# Escherichia coli Probable lipoprotein YiaD (yiaD)

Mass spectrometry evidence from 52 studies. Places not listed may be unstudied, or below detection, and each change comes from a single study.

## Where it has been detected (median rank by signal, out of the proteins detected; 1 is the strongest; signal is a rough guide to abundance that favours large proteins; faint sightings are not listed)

- cultured cells (Escherichia coli with Piromyces finnis)  #550 of 1600 (1 study)
- cultured cells  #700 of 1900 (38 studies, middle half 580 to 1000)
- cultured cells (Escherichia coli with Escherichia phage hildybeyeler)  #1200 of 2400 (1 study)
- cultured cells (Escherichia coli with Escherichia virus T7)  #1400 of 2700 (1 study)
- biofilm  #1400 of 2400 (1 study)
- biofilm (Proteus mirabilis with Escherichia coli)  #2300 of 5300 (1 study)
- biofilm (Proteus mirabilis with Escherichia coli with Enterococcus faecalis)  #2600 of 5700 (1 study)

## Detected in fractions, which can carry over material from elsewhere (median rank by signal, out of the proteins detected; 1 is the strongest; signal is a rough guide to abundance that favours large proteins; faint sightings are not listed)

- cultured cells, biomineralized gold nanoparticles  #27 of 230 (1 study)
- cultured cells, extracellular vesicles  #64 of 660 (2 studies, 22 to 100)
- cultured cells, outer membrane vesicles  #58 of 210 (1 study)
- cultured cells, insoluble fraction  #220 of 1900 (1 study)
- cultured cells, membrane vesicles, gradient fraction 10  #220 of 1100 (1 study)
- cultured cells, membrane vesicles  #280 of 1500 (1 study)
- cultured cells, inclusion bodies  #250 of 1100 (1 study)
- cultured cells, membrane vesicles, gradient fraction 8  #360 of 2000 (1 study)
- cultured cells, membrane vesicles, gradient fraction 11  #440 of 1900 (1 study)
- cultured cells, membrane vesicles, gradient fraction 7  #510 of 2000 (1 study)

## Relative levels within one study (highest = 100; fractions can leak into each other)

- fractions of cultured cells: membrane vesicles 100, membrane vesicles, gradient fraction 8 94, membrane vesicles, gradient fraction 10 94, membrane vesicles, gradient fraction 11 71, down to membrane vesicles, gradient fraction 2 14
- fractions of cultured cells: Tris/SDS-soluble fraction 100

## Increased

- Escherichia coli K-12 cells; editing-deficient IleRS vs wild-type IleRS, both with clpB deletion and valine added: 1.6× (n=4)
- Escherichia coli K-12 cells; editing-deficient IleRS vs wild-type IleRS, both with clpB deletion and norvaline added: 1.6× (n=4)
- Escherichia coli W3110 Δrha cells carrying a rhamnose-inducible expression vector, grown in LB; periplasmic hGH production (DsbA signal peptide) vs empty vector: quantified only in DsbA-hGH (n=3)
- Escherichia coli W3110 Δrha cells carrying a rhamnose-inducible expression vector, grown in LB; periplasmic hGH production (Hbp signal peptide) vs empty vector: quantified only in Hbp-hGH (n=3)
- Escherichia coli W3110 Δrha cells carrying a rhamnose-inducible expression vector, grown in LB; periplasmic hGH production (OmpA signal peptide) vs empty vector: quantified only in OmpA-hGH (n=3)
- Escherichia coli K-12 cells growing in LB; 90 min outgrowth vs stationary phase (0 min): 9.9× (n=2)
- Escherichia coli ATCC 25922 grown to early stationary phase in Mueller-Hinton broth; nitroxoline-resistant mutant M1 vs wild type: 5.9× (n=4)
- Escherichia coli ATCC 25922 grown to early stationary phase in Mueller-Hinton broth; nitroxoline-resistant mutant M10 vs wild type: 4.7× (n=4)
- Escherichia coli clinical isolate 1 cultured to early stationary phase; cystobactamid-resistant mutant vs wild type: 1.8× (n=4)
- Escherichia coli clinical isolate 2 cultured to early stationary phase; cystobactamid-resistant mutant vs wild type: 1.6× (n=4)
- Escherichia coli ATCC 25922 cells grown in LB to early stationary phase; corramycin (0.125x MIC) vs DMSO: 1.8× (n=4)
- Escherichia coli BW25113 cells grown in M9 minimal medium; glucose plus casamino acids vs glucose only, wild type: 3× (n=3)
- Escherichia coli cells grown in M9 minimal medium; glucose plus casamino acids vs glucose only, strain LY177: 4.1× (n=3)
- Escherichia coli K-12 MG1655 cells in late stationary phase LB culture; tsp deletion vs wild type: 1.8× (n=3)

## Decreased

- Escherichia coli K-12 MG1655 cells; L31 deletion vs wild type: 1.8× (n=3)
- uropathogenic Escherichia coli CFT073 cells grown in MOPS glucose minimal medium; fur ryhB double deletion vs wild type, anaerobic growth: 1.8× (n=3)
- 20S particles from sucrose gradients of Escherichia coli K-12 cells vs 30S ribosomal particles from sucrose gradients of Escherichia coli K-12 cells; 20S particles vs 30S particles, both in rneΔMTS strain: 2.7× (n=3)

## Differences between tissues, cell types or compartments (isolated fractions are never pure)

- Escherichia coli K-12 MG1655 cells grown in LB to early stationary phase; Tris/SDS-soluble fraction vs Tris-soluble fraction: quantified only in SDS-soluble (n=3)
- Escherichia coli cultured cells; outer membrane vesicles vs parent whole bacteria: quantified only in OMVs (n=3)